Title: Pseudomonas aeruginosa PA14 proteome response to human calprotectin in chemically defined medium (rows 1–214 of 429)

Calprotectin is a neutrophil protein that binds zinc, iron(II) and manganese, withholding these metals from microbes as part of nutritional immunity. PA14 cells were grown for 8 hours in metal-replete chemically defined medium with or without 10 µM calprotectin, a level found in cystic fibrosis sputum. Whole-cell proteomes were then compared by label-free mass spectrometry.

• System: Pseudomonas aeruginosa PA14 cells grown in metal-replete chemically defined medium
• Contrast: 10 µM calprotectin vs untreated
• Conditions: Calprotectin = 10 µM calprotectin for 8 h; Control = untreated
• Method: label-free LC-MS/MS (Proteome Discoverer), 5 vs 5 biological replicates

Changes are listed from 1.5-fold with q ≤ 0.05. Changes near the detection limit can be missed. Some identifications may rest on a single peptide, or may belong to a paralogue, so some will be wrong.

Of 2436 proteins compared, 221 were higher and 208 lower in “Calprotectin” than in “Control”.

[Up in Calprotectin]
• PA14_11280, Putative lipoprotein; 56x, 5/5 agree, q=3e-06
• PA14_10360, DUF5862 domain-containing protein; 50x, 5/5 agree, q=7e-07
• PA14_11320, DUF2796 domain-containing protein; 41x, 5/5 agree, q=7e-08
• PA14_72980, G3E family GTPase; 24x, 5/5 agree, q=2e-09
• PA14_48140, hypothetical protein; 21x, 5/5 agree, q=1e-08
• PA14_11310, ABC transporter ATP-binding protein; 20x, 5/5 agree, q=7e-12
• rpmE2, Large ribosomal subunit protein bL31B [Q02R73]; 19x, 5/5 agree, q=2e-09
• PA14_33810, L-ornithine N5-oxygenase; 18x, 5/5 agree, q=1e-08
• cntM, Pseudopaline synthase [A0A0H2ZH12]; 14x, 5/5 agree, q=7e-08
• PA14_09950, oxidoreductase; 14x, 5/5 agree, q=9e-13
• PA14_33070, Band 7 domain-containing protein; 14x, 5/5 agree, q=1e-07
• PA14_63970, Putative membrane protein; 13x, 5/5 agree, q=4e-09
• cntO, Metal-pseudopaline receptor CntO [A0A0H2ZI93]; 11x, 5/5 agree, q=2e-11
• PA14_33630, protein PvdJ; 10x, 5/5 agree, q=4e-07
• PA14_39650, TonB-dependent receptor; 9.9x, 5/5 agree, q=9e-11
• PA14_33080, Protein HflC; 9.8x, 5/5 agree, q=3e-10
• PA14_33110, Band 7 domain-containing protein; 9.7x, 5/5 agree, q=2e-06
• PA14_48060, alkaline metalloproteinase; 9.3x, 5/5 agree, q=9e-08
• lasA, Protease LasA [Q02L18]; 9.2x, 5/5 agree, q=1e-08
• PA14_42160, Circularly permuted ATP-grasp type 2 domain-containing protein; 9x, 5/5 agree, q=2e-08
• PA14_33510, Putative MbtH-like protein; 8.4x, 5/5 agree, q=7e-07
• PA14_33740, protein PvdP; 8.4x, 5/5 agree, q=1e-08
• PA14_26620, Translation initiation factor 2; 8x, 5/5 agree, q=2e-05
• atpB, ATP synthase subunit a [Q02DE8]; 7.7x, 5/5 agree, q=0.003
• PA14_54180, TonB-dependent receptor; 7.7x, 5/5 agree, q=2e-12
• arnA, Bifunctional polymyxin resistance protein ArnA [Q02R25]; 7.3x, 5/5 agree, q=4e-10
• PA14_73070, dihydroorotase; 7.2x, 5/5 agree, q=4e-10
• PA14_33700, pyoverdine synthetase F; 6.9x, 5/5 agree, q=2e-07
• metE, 5-methyltetrahydropteroyltriglutamate--homocysteine methyltransferase [Q02L76]; 6.8x, 5/5 agree, q=4e-06
• PA14_33730, dipeptidase; 6.5x, 5/5 agree, q=1e-08
• PA14_33650, pyoverdine synthetase D; 6.3x, 5/5 agree, q=1e-08
• PA14_33770, Putative ABC export system, membrane fusion protein; 6.1x, 5/5 agree, q=8e-07
• PA14_08220, Phage tail assembly chaperone; 6x, 5/5 agree, q=2e-06
• PA14_33820, penicillin acylase-related protein; 5.6x, 5/5 agree, q=8e-09
• PA14_58000, superoxide dismutase; 5.5x, 5/5 agree, q=2e-08
• PA14_33710, protein PvdO; 5.5x, 5/5 agree, q=2e-06
• PA14_33500, diaminobutyrate--2-oxoglutarate aminotransferase; 5.2x, 5/5 agree, q=2e-07
• PA14_73060, hypothetical protein; 5x, 5/5 agree, q=6e-07
• PA14_73010, Putative cobalamin synthesis protein/P47K family protein; 4.9x, 5/5 agree, q=2e-05
• PA14_50730; 4.9x, 5/5 agree, q=3e-06
• PA14_37200, ATPase; 4.6x, 5/5 agree, q=2e-07
• folE2, GTP cyclohydrolase FolE2 [Q02DG9]; 4.6x, 5/5 agree, q=2e-05
• PA14_33690, pyoverdine biosynthesis protein PvdE; 4.3x, 5/5 agree, q=4e-06
• PA14_33680, ferripyoverdine receptor; 4.3x, 5/5 agree, q=3e-08
• PA14_63120, hypothetical protein; 4.1x, 5/5 agree, q=4e-10
• PA14_26390, Putative iron transport system substrate-binding protein; 4x, 5/5 agree, q=4e-09
• PA14_29470, Methyltransferase type 11 domain-containing protein; 3.9x, 5/5 agree, q=8e-06
• PA14_58030, fumarate hydratase; 3.8x, 5/5 agree, q=2e-08
• PA14_63330, glycerolphosphodiesterase; 3.5x, 5/5 agree, q=5e-06
• PA14_47230, MFS transporter; 3.5x, 5/5 agree, q=0.0002
• znuC, Zinc import ATP-binding protein ZnuC [Q02DK9]; 3.4x, 5/5 agree, q=4e-07
• PA14_33720, protein PvdN; 3.4x, 5/5 agree, q=7e-07
• PA14_26420, TonB-dependent receptor; 3.4x, 5/5 agree, q=1e-08
• PA14_07430, Peptidase M60 domain-containing protein; 3.4x, 5/5 agree, q=0.0002
• PA14_33150, DUF4946 domain-containing protein; 3.4x, 5/5 agree, q=2e-05
• PA14_38210, Putative methylase; 3.3x, 5/5 agree, q=8e-07
• PA14_33560, adhesion protein; 3.2x, 5/5 agree, q=7e-07
• PA14_73000, DUF1826 domain-containing protein; 3.1x, 5/5 agree, q=6e-05
• PA14_40850, hypothetical protein; 3.1x, 5/5 agree, q=0.002
• PA14_19830, DUF1329 domain-containing protein; 3.1x, 5/5 agree, q=0.001
• PA14_33590, Thiamine pyrophosphate-binding protein; 3x, 5/5 agree, q=2e-06
• PA14_58010, Tetratricopeptide repeat protein; 3x, 5/5 agree, q=0.0009
• PA14_15790, phosphoenolpyruvate-protein phosphotransferase; 3x, 5/5 agree, q=0.0006
• PA14_72550, adhesin; 3x, 5/5 agree, q=2e-09
• PA14_46490, 3-oxoacyl-ACP synthase; 3x, 5/5 agree, q=8e-05
• PA14_43160, transporter; 2.9x, 5/5 agree, q=0.0002
• arnB, UDP-4-amino-4-deoxy-L-arabinose--oxoglutarate aminotransferase [Q02R23]; 2.8x, 5/5 agree, q=4e-06
• PA14_39660, Methyltransferase domain-containing protein; 2.8x, 5/5 agree, q=3e-07
• gpFI, Putative prophage major tail sheath protein [Q02TE1]; 2.7x, 5/5 agree, q=2e-05
• PA14_33280, peptide synthase; 2.6x, 5/5 agree, q=4e-06
• PA14_70110, cardiolipin synthase; 2.6x, 5/5 agree, q=0.0001
• PA14_19470, malate:quinone oxidoreductase; 2.6x, 5/5 agree, q=5e-08
• PA14_48740, hypothetical protein; 2.6x, 5/5 agree, q=9e-05
• PA14_33610, peptide synthase; 2.6x, 5/5 agree, q=8e-07
• PA14_20010, heme uptake outer membrane receptor HasR; 2.5x, 5/5 agree, q=4e-06
• PA14_46420, short chain dehydrogenase; 2.4x, 5/5 agree, q=0.006
• PA14_69925, pyruvate dehydrogenase (cytochrome); 2.4x, 5/5 agree, q=8e-06
• PA14_50330, Methyltransferase domain-containing protein; 2.4x, 5/5 agree, q=0.0002
• PA14_11290, permease; 2.4x, 5/5 agree, q=1e-08
• PA14_09580, Nitronate monooxygenase; 2.4x, 5/5 agree, q=0.0005
• PA14_62300, hypothetical protein; 2.4x, 5/5 agree, q=2e-06
• PA14_71450, Lipoprotein; 2.4x, 5/5 agree, q=2e-05
• PA14_31890, RND efflux transporter; 2.4x, 5/5 agree, q=0.003
• PA14_73330, chromosome partitioning protein Spo0J; 2.4x, 5/5 agree, q=0.001
• PA14_06720, heme d1 biosynthesis protein NirF; 2.4x, 5/5 agree, q=0.01
• aguA, Agmatine deiminase [Q02UC5]; 2.4x, 5/5 agree, q=2e-07
• PA14_59220, pyocin S5; 2.3x, 5/5 agree, q=1e-05
• msrA, Peptide methionine sulfoxide reductase MsrA [Q02EZ9]; 2.3x, 5/5 agree, q=2e-08
• cobQ, Cobyric acid synthase [Q02JB8]; 2.3x, 5/5 agree, q=0.01
• PA14_63150, two-component response regulator; 2.3x, 5/5 agree, q=0.0001
• PA14_47390, transmembrane sensor; 2.3x, 5/5 agree, q=6e-05
• PA14_09940, protease; 2.3x, 5/5 agree, q=1e-05
• PA14_33750, outer membrane protein; 2.3x, 5/5 agree, q=0.002
• PA14_51280, Glycine cleavage system transcriptional repressor; 2.2x, 5/5 agree, q=5e-05
• PA14_37340, thiamine pyrophosphate protein; 2.2x, 5/5 agree, q=0.0001
• PA14_04820, Putative transcriptional regulator, TetR family; 2.1x, 5/5 agree, q=0.003
• PA14_45540, flagellar motor protein MotD; 2.1x, 5/5 agree, q=0.0003

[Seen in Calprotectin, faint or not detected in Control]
• PA14_60630, Putative stomatin/prohibitin; 5/5 replicates
• PA14_24330, Putative export protein; 5/5 replicates
• PA14_26400, ABC transporter ATP-binding protein; 5/5 replicates
• PA14_44880, Putative membrane protein; 5/5 replicates
• PA14_16930, pyridoxal-phosphate dependent protein; 5/5 replicates
• PA14_73020, DksA/TraR family C4-type zinc finger protein; 5/5 replicates
• PA14_51680, radical activating enzyme; 5/5 replicates
• PA14_50940, Water stress and hypersensitive response domain-containing protein; 5/5 replicates
• PA14_05440, Uncharacterized protein; 5/5 replicates

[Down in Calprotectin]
• rpmE, Large ribosomal subunit protein bL31; 28x, 5/5 agree, q=4e-11
• PA14_40250, outer membrane protein; 21x, 5/5 agree, q=2e-07
• PA14_61870, Dipeptidase; 14x, 5/5 agree, q=3e-05
• ttcA, tRNA-cytidine(32) 2-sulfurtransferase; 9.1x, 5/5 agree, q=1e-10
• PA14_48570, 2-isopropylmalate synthase; 8.3x, 5/5 agree, q=9e-07
• PA14_55920, type II secretion system protein; 7.9x, 5/5 agree, q=1e-06
• PA14_38340, ring-cleaving dioxygenase; 6.3x, 5/5 agree, q=4e-09
• PA14_67010, chemotaxis transducer; 6.2x, 5/5 agree, q=0.001
• PA14_09450, phenazine biosynthesis protein PhzD; 5.6x, 5/5 agree, q=4e-10
• napA, Periplasmic nitrate reductase; 5.4x, 5/5 agree, q=3e-09
• PA14_48400, Uncharacterized protein; 5.2x, 5/5 agree, q=7e-08
• hutU, Urocanate hydratase; 5.1x, 5/5 agree, q=9e-07
• PA14_40110, Secreted protein; 5x, 5/5 agree, q=8e-07
• PA14_62420, Putative zinc metallopeptidase; 4.8x, 5/5 agree, q=5e-10
• PA14_48560, Phytanoyl-CoA dioxygenase family protein; 4.5x, 5/5 agree, q=2e-07
• PA14_48590, Methyltransferase domain-containing protein; 4.4x, 5/5 agree, q=6e-10
• PA14_61530, pili assembly chaperone; 4.4x, 5/5 agree, q=2e-09
• PA14_39780, hypothetical protein; 3.9x, 5/5 agree, q=5e-08
• rpmJ1, Large ribosomal subunit protein bL36A; 3.7x, 5/5 agree, q=0.0003
• PA14_49440, two-component response regulator; 3.7x, 5/5 agree, q=0.002
• PA14_01540, Lipoprotein; 3.7x, 5/5 agree, q=1e-07
• PA14_29230, Putative hydrolase; 3.6x, 5/5 agree, q=5e-09
• PA14_09460, phenazine biosynthesis protein PhzC; 3.4x, 5/5 agree, q=1e-07
• PA14_24600, carboxypeptidase; 3.3x, 5/5 agree, q=9e-07
• PA14_00690, Putative metallo-beta-lactamase; 3.2x, 5/5 agree, q=0.0008
• PA14_27470, zinc carboxypeptidase; 3.1x, 5/5 agree, q=1e-06
• PA14_09440, phenazine biosynthesis protein PhzE; 3x, 5/5 agree, q=9e-08
• PA14_18630, serine protease; 3x, 5/5 agree, q=0.0003
• PA14_33780, transmembrane sensor; 3x, 5/5 agree, q=5e-07
• phzB2, Phenazine biosynthesis protein PhzB 2; 3x, 5/5 agree, q=4e-06
• PA14_29000, Putative protease; 3x, 5/5 agree, q=0.002
• PA14_19940, Secreted protein; 3x, 5/5 agree, q=4e-06
• PA14_00830, Sulfatase-modifying factor enzyme-like domain-containing protein; 2.9x, 5/5 agree, q=6e-05
• PA14_42940, Putative lipoprotein; 2.8x, 5/5 agree, q=0.0002
• PA14_20610, fucose-binding lectin PA-IIL; 2.8x, 5/5 agree, q=0.001
• PA14_22940, two-component response regulator GltR; 2.8x, 5/5 agree, q=6e-05
• PA14_43030, Type VI secretion system contractile sheath large subunit; 2.7x, 5/5 agree, q=3e-09
• PA14_67620, Secreted protein; 2.7x, 5/5 agree, q=0.01
• PA14_07820, histidine kinase; 2.7x, 5/5 agree, q=0.0004
• PA14_53110, oxidoreductase; 2.7x, 5/5 agree, q=0.002
• PA14_61290, lipoprotein; 2.6x, 5/5 agree, q=2e-08
• PA14_30070, Putative secretion system protein; 2.5x, 5/5 agree, q=3e-07
• PA14_11490, TIGR02281 family clan AA aspartic protease; 2.5x, 5/5 agree, q=1e-06
• PA14_50860, Collagen-like protein; 2.4x, 5/5 agree, q=8e-07
• PA14_00640, potential phenazine-modifying enzyme; 2.4x, 5/5 agree, q=2e-09
• PA14_03240, secreted protein Hcp; 2.4x, 5/5 agree, q=0.0004
• PA14_04160, transcriptional regulator; 2.4x, 5/5 agree, q=0.0004
• ybeY, Endoribonuclease YbeY; 2.4x, 5/5 agree, q=9e-05
• PA14_56300, fumarase; 2.4x, 5/5 agree, q=3e-08
• PA14_70360, DUF4124 domain-containing protein; 2.4x, 5/5 agree, q=0.0007
• PA14_46170, LysR family transcriptional regulator; 2.3x, 5/5 agree, q=0.002
• leuC, 3-isopropylmalate dehydratase large subunit; 2.3x, 5/5 agree, q=0.0001
• PA14_39970, phenazine biosynthesis protein; 2.3x, 5/5 agree, q=4e-05
• PA14_02250, two-component sensor; 2.3x, 5/5 agree, q=6e-08
• PA14_48610, sparagine synthase; 2.3x, 5/5 agree, q=0.0001
• PA14_72110, Uncharacterized protein; 2.3x, 5/5 agree, q=3e-05
• PA14_40200, oxidoreductase; 2.3x, 5/5 agree, q=6e-07
• PA14_58070, Putative tldD protein; 2.2x, 5/5 agree, q=1e-09
• PA14_02230, purine-binding chemotaxis protein; 2.2x, 5/5 agree, q=1e-05
• PA14_31290, PA-I galactophilic lectin; 2.2x, 5/5 agree, q=3e-05
• PA14_23030, glucose/carbohydrate outer membrane porin OprB precursor; 2.2x, 5/5 agree, q=3e-08
• PA14_40230, secretion protein; 2.2x, 5/5 agree, q=4e-07
• PA14_42090, acetyl-CoA acetyltransferase; 2.2x, 5/5 agree, q=0.004
• PA14_60290, type 4 fimbrial biogenesis protein PilW; 2.1x, 5/5 agree, q=3e-08
• PA14_10550, sulfite or nitrite reductas; 2.1x, 5/5 agree, q=8e-09
• PA14_02190, hypothetical protein; 2.1x, 5/5 agree, q=0.004
• PA14_17960, glycerol kinase; 2.1x, 5/5 agree, q=5e-05
• PA14_46520, Lipoprotein; 2.1x, 5/5 agree, q=7e-07
• PA14_53510, hypothetical protein; 2.1x, 5/5 agree, q=0.0001
• PA14_71820, peptidase; 2.1x, 5/5 agree, q=3e-05
• PA14_57690, Z-ring associated protein G; 2.1x, 4/5 agree, q=0.02
• PA14_66880, hypothetical protein; 2.1x, 5/5 agree, q=5e-07
• PA14_73120, Putative periplasmic transport protein; 2.1x, 5/5 agree, q=0.0004
• PA14_64490, Rho termination factor-like N-terminal domain-containing protein; 2.1x, 5/5 agree, q=0.0002
• dppA2, Di/tripeptide-binding protein 2; 2.1x, 5/5 agree, q=2e-06
• PA14_15870, Putative acetyltransferase; 2x, 5/5 agree, q=4e-07
• PA14_26750, DUF1446 domain-containing protein; 2x, 5/5 agree, q=0.0001
• PA14_43900, Lipoprotein; 2x, 5/5 agree, q=0.03
• PA14_22890, glyceraldehyde-3-phosphate dehydrogenase; 2x, 5/5 agree, q=4e-08
• PA14_35790, homospermidine synthase; 2x, 5/5 agree, q=4e-07
• PA14_02200, chemotaxis protein methyltransferase; 2x, 5/5 agree, q=0.0001
• PA14_26700, acyl-CoA dehydrogenase; 2x, 5/5 agree, q=4e-06
• PA14_01490, hemolysin; 2x, 5/5 agree, q=5e-08
• PA14_28920, chaperone; 2x, 5/5 agree, q=0.001
• PA14_01030, Type VI secretion system tube protein Hcp; 2x, 5/5 agree, q=2e-05
• PA14_24260, DUF2797 domain-containing protein; 1.9x, 5/5 agree, q=2e-06
• PA14_09150, catalase; 1.9x, 5/5 agree, q=2e-07
• PA14_28630, hydrolase; 1.9x, 5/5 agree, q=0.005
• PA14_43250, CENP-V/GFA domain-containing protein; 1.9x, 5/5 agree, q=0.0002
• PA14_58410, glycine-glutamate dipeptide porin OpdP; 1.9x, 5/5 agree, q=1e-05
• dppD, Di/tripeptide transport ATP-binding protein DppD; 1.9x, 5/5 agree, q=1e-05
• rimO, Ribosomal protein uS12 methylthiotransferase RimO; 1.9x, 5/5 agree, q=0.0001
• PA14_53070, 4-hydroxyphenylpyruvate dioxygenase; 1.9x, 5/5 agree, q=3e-08
• PA14_19490, 1-Cys peroxiredoxin LsfA; 1.9x, 5/5 agree, q=0.01
• PA14_42230, beta-glucosidase; 1.9x, 5/5 agree, q=7e-06
• PA14_23680, heat-shock protein IbpA; 1.9x, 5/5 agree, q=3e-08
• PA14_36820, Stress-induced protein; 1.8x, 5/5 agree, q=0.01

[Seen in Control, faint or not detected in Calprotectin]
• ruvA, Holliday junction branch migration complex subunit RuvA [Q02IC8]; 5/5 replicates
• PA14_42440, translocator outer membrane protein PopD precursor; 5/5 replicates
• PA14_58230, DUF2135 domain-containing protein; 5/5 replicates
• PA14_20740, flagellar basal body P-ring biosynthesis protein FlgA; 5/5 replicates
• PA14_61500, Spore coat protein U/FanG domain-containing protein; 5/5 replicates
• PA14_03610, Zn-dependent protease with chaperone function; 5/5 replicates
• PA14_24070, general secretion pathway protein K; 5/5 replicates
• PA14_25990, magnesium chelatase; 5/5 replicates
• panB1, 3-methyl-2-oxobutanoate hydroxymethyltransferase 1 [Q02K83]; 5/5 replicates
• PA14_34880, GntR family transcriptional regulator; 5/5 replicates
• PA14_60490, cytochrome c; 5/5 replicates

A zinc starvation signature is clear: the zinc-independent ribosomal protein paralog bL31B rises while its zinc-binding counterpart bL31 falls, and pseudopaline synthase CntM and the metal-pseudopaline receptor CntO go up. Pyoverdine biosynthesis proteins such as PvdJ, PvdP and PvdN also rise, pointing to iron limitation. The lipid A modification enzyme ArnA, linked to polymyxin tolerance, rises too, a response the study attributes to the withholding of several metals together. LasA and the alkaline metalloproteinase are normally secreted, so their increase here reflects cell-associated protein and not extracellular protease activity.